Title: Large ribosomal subunit protein eL30z (RPL30A) in Arabidopsis thaliana [Q9C8F7]

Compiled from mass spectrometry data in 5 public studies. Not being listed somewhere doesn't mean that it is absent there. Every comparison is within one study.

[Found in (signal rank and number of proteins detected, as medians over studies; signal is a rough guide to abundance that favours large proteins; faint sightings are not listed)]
- root | no. 780 of 6100 (2 studies, 210 to 1400)
- leaf epidermis (Arabidopsis thaliana with Fusarium graminearum) | no. 930 of 3600 (1 study)

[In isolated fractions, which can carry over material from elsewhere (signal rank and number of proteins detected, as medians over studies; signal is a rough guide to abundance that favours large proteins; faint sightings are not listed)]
- cultured cells, clathrin-coated vesicles | no. 870 of 3400 (1 study)

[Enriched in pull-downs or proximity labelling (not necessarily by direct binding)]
- oligo(dT) RNA interactome capture pull-downs from leaves of mature Arabidopsis thaliana Col-0 plants | UV crosslinked vs non-crosslinked oligo(dT) capture | quantified only in UV crosslinked (n=4)